== Phosphatidylcholines, sphingomyelins and acylcarnitines in blood serum of lean male Wistar rats ==

Blood serum was collected from lean male Wistar rats kept on standard chow as healthy controls in a study of diet-induced obesity and gastric bypass surgery. A targeted kit quantified diacyl and acyl-alkyl phosphatidylcholines, lysophosphatidylcholines, sphingomyelins, free carnitine and acylcarnitines.

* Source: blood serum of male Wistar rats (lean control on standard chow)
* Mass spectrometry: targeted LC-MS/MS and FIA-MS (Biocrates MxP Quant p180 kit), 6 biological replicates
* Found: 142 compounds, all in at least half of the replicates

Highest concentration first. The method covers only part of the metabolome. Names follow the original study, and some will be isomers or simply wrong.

name,found_in
PC 38:4,6/6
LPC 16:0,6/6
LPC 18:0,6/6
PC 36:4,6/6
PC 34:2,6/6
PC 36:2,6/6
LPC 18:2,6/6
LPC 20:4,6/6
PC 38:6,6/6
Carnitine,6/6
PC 38:5,6/6
SM with a 16:0 acyl chain,6/6
PC 40:6,6/6
PC 34:1,6/6
CAR 2:0,6/6
SM with a 24:0 acyl chain,6/6
PC 36:3,6/6
LPC 18:1,6/6
PC 38:3,6/6
SM with a 24:1 acyl chain,6/6
PC 36:1,6/6
PC 40:5,6/6
PC O-38:4,6/6
SM 22:1;O3,6/6
PC 32:0,6/6
PC O-36:4,6/6
LPC 17:0,6/6
PC O-36:2,6/6
PC O-40:1,6/6
PC 34:3,6/6
PC 36:5,6/6
PC O-38:5,6/6
PC O-40:4,6/6
LPC 16:1,6/6
SM with a 16:1 acyl chain,6/6
CAR 4:0,6/6
LPC 14:0,6/6
PC 32:1,6/6
PC 40:4,6/6
SM 22:2;O3,6/6
SM with a 18:0 acyl chain,6/6
PC O-34:2,6/6
SM 24:1;O3,6/6
PC O-40:6,6/6
PC O-38:2,6/6
LPC 20:3,6/6
PC O-34:1,6/6
PC O-38:6,6/6
PC 36:0,6/6
PC O-36:5,6/6
SM with a 22:3 acyl chain,6/6
PC O-40:5,6/6
CAR 3:0,6/6
PC 32:2,6/6
PC 34:4,6/6
PC O-38:0,6/6
SM with a 18:1 acyl chain,6/6
PC O-36:1,6/6
PC O-42:0,6/6
PC O-42:3,6/6
PC O-38:3,6/6
SM 14:1;O3,6/6
PC O-36:3,6/6
PC O-42:5,6/6
PC 38:0,6/6
SM with a 26:1 acyl chain,6/6
PC O-40:2,6/6
PC 30:0,6/6
PC O-42:1,6/6
PC O-34:0,6/6
PC O-32:1,6/6
PC 26:0,6/6
PC 42:6,6/6
PC O-40:3,6/6
LPC 28:0,6/6
SM 16:1;O3,6/6
LPC 24:0,6/6
PC 40:3,6/6
PC 38:1,6/6
PC O-42:2,6/6
PC O-34:3,6/6
PC O-36:0,6/6
CAR 5:0,6/6
PC 40:2,6/6
LPC 28:1,6/6
PC 36:6,6/6
SM with a 26:0 acyl chain,6/6
PC O-44:3,6/6
PC 42:2,6/6
PC 40:1,6/6
PC 42:5,6/6
SM with a 20:2 acyl chain,6/6
PC O-42:4,6/6
LPC 26:1,6/6
PC 42:4,6/6
CAR 12:0;DiC,6/6
PC O-44:5,6/6
PC O-38:1,6/6
PC 28:1,6/6
PC O-44:4,6/6
PC O-44:6,6/6
LPC 26:0,6/6
PC 42:0,6/6
CAR 10:0,6/6
PC 24:0,6/6
CAR 16:0,6/6
CAR 8:0,6/6
PC O-30:0,6/6
PC O-32:2,6/6
PC 42:1,6/6
PC 32:3,6/6
CAR 4:0;OH,6/6
CAR 14:0,6/6
CAR 10:2,6/6
PC O-30:1,6/6
PC O-30:2,6/6
CAR 12:0,6/6
CAR 18:1,6/6
CAR 4:1,6/6
CAR 18:0,6/6
Methylglutarylcarnitine,6/6
CAR 7:0;diacid,6/6
CAR 12:1,6/6
CAR 18:2,6/6
CAR 9:0,6/6
CAR 5:1,6/6
CAR 5:1;DiC,6/6
CAR 10:1,6/6
CAR 6:1,6/6
CAR 16:1,6/6
CAR 14:1,6/6
CAR 18:1;O,6/6
CAR 14:1;O,6/6
CAR 16:0;OH,6/6
CAR 3:1,6/6
CAR 16:2,6/6
CAR 3:0;OH,6/6
CAR 16:1;O,6/6
CAR 14:2,6/6
CAR 14:2;OH,6/6
CAR 16:2;OH,6/6
PC 30:2,3/6

PC 38:4, LPC 16:0 and LPC 18:0 lead the list, and lysophosphatidylcholines are prominent overall. Some lysophosphatidylcholine can form from phosphatidylcholine during clotting, so serum may carry more of these than plasma. Among carnitines, free carnitine and acetylcarnitine dominate, while long-chain and hydroxylated acylcarnitines rank lowest.